General receptor for phosphoinositides 1-associated scaffold protein (Tamalin), Mus musculus

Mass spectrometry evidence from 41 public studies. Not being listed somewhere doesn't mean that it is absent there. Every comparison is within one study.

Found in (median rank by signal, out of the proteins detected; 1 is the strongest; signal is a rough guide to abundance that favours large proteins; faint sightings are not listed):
* quadriceps muscle; #610 of 3100 (1 study)
* kidney glomerulus; #2100 of 8800 (1 study)
* glomerular endothelial cells; #1500 of 4000 (1 study)
* primary neurons; #2400 of 9200 (1 study)
* glomerulus; #2300 of 6300 (3 studies, 2200 to 3500)
* glomeruli; #2900 of 9700 (1 study)
* dentate gyrus; #2500 of 4700 (1 study)
* bEnd.3 cells; #2900 of 5300 (2 studies, 2400 to 3500)
* liver sinusoidal endothelial cells; #3300 of 6500 (1 study)
* brain; #3600 of 7800 (5 studies, 3400 to 6400)
* hippocampus; #3000 of 5100 (8 studies, middle half 2800 to 3600)
* striatum; #4300 of 8300 (2 studies, 3900 to 4700)
* lung; #4000 of 7000 (7 studies, 2600 to 4800)
* MH22a cells; #4200 of 6300 (1 study)
* prefrontal cortex; #4300 of 6400 (1 study)
* cerebral cortex; #4700 of 7500 (2 studies, 4300 to 5200)
* kidney; #7300 of 11000 (1 study)

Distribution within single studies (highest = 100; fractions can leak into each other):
* glomerular endothelial cells 100

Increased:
* cytoplasmic fraction of bone marrow cells from INR leukemic mice co-cultured with bone marrow endothelial cells; Compound 27 Elovl1 inhibitor (5 days) vs vehicle: 1.5x (n=3)
* mouse Hepa1-6 hepatoma cells; 6-AN/Cys@ZIF-8 (24 h) vs untreated: 2.7x (n=4)

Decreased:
* lung tissue of mice; bleomycin-induced fibrosis at day 28 vs healthy day 0: 1.6x (n=4)

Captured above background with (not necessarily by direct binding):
* streptavidin pull-downs of biotinylated proteins from mouse cortical neurons; PSD95 turboID vs cytosolic turboID: 6.3x (n=2)
* streptavidin pull-downs of biotinylated proteins from mouse cortical neurons; Homer1 turboID vs cytosolic turboID: 6.4x (n=2)
* streptavidin pull-downs of biotinylated proteins from mouse cortical neurons; PSD95 turboID vs no turboID: quantified only in PSD95 turboID (n=2)
* biotinylated proteins captured from hippocampal CA1 pyramidal neurons of mice; PSD95 intrabody-TurboID vs control TurboID, wild-type mice, 1 month: 4.1x (n=4)
* biotinylated proteins captured from hippocampal CA1 pyramidal neurons of mice; PSD95 intrabody-TurboID vs control TurboID, AppNL-G-F mice, 1 month: 3x (n=4)
* biotinylated proteins captured from hippocampal CA1 pyramidal neurons of mice; PSD95 intrabody-TurboID vs control TurboID, wild-type mice, 6 months: 3.5x (n=4)
* biotinylated proteins captured from hippocampal CA1 pyramidal neurons of mice; PSD95 intrabody-TurboID vs control TurboID, AppNL-G-F mice, 6 months: 3.9x (n=4); this study has 4 more such comparisons
* streptavidin pull-downs from somatosensory cortex of Tlx3-Cre mice (layer 5 IT neurons); PSD-targeted TurboID vs no TurboID: quantified only in Tlx3 PSD (n=2)
* streptavidin pull-downs from somatosensory cortex of Tlx3-Cre mice (layer 5 IT neurons); PSD-targeted TurboID vs cytoplasmic TurboID: 4.5x (n=3)
* streptavidin pull-downs from somatosensory cortex of Sim1-Cre mice (layer 5 PT neurons); PSD-targeted TurboID vs no TurboID: quantified only in Sim1 PSD (n=2)

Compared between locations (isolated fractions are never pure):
* Mus musculus; mesangial cells vs endothelial cells: quantified only in endothelial (n=5)
* Mus musculus; podocytes vs endothelial cells: quantified only in endothelial (n=5)

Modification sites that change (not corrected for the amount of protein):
* S384 phosphorylation (Q9JJA9): mouse embryonic stem cells grown in SILAC medium; etoposide (0.5 µM, 4 h) vs untreated: 1.8x lower (n=2)
* S384 phosphorylation (Q9JJA9): hippocampus of adult male C57BL/6N mice; pilocarpine-induced status epilepticus vs mock treatment, both 24 h after, diazepam given to both: 1.4x higher (n=4)
* S390 phosphorylation (Q9JJA9): hippocampus of adult male C57BL/6N mice; pilocarpine-induced status epilepticus vs mock treatment, both 24 h after, diazepam given to both: 2x higher (n=4)
* S93 phosphorylation (Q9JJA9): hippocampus of adult male C57BL/6N mice; pilocarpine-induced status epilepticus vs mock treatment, both 24 h after, diazepam given to both: 1.5x higher (n=4)
* T76 phosphorylation (Q9JJA9): mouse NMuMG mammary epithelial cells stably expressing the indicated construct; Fgfr2 lacking exon 18 overexpression vs GFP: quantified only in Fgfr2-dE18 (n=4)
* Y284 phosphotyrosine (Q9JJA9): mouse NMuMG mammary epithelial cells stably expressing the indicated construct; Fgfr2 lacking exon 18 vs full-length Fgfr2: 3.3x higher (n=3)